== Isocitrate dehydrogenase (IDH1) in Macaca fascicularis ==

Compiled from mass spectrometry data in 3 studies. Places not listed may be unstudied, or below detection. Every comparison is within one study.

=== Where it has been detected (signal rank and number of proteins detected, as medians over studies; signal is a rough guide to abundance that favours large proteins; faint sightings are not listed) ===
• spinal cord; #420 of 5200 (1 study)
• cerebral cortex; #650 of 5300 (1 study)
• sperm; #540 of 1500 (1 study)

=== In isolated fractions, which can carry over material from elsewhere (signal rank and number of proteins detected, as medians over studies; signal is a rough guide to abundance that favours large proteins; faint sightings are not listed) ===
• cerebral cortex, synaptosomes; #1200 of 7900 (1 study)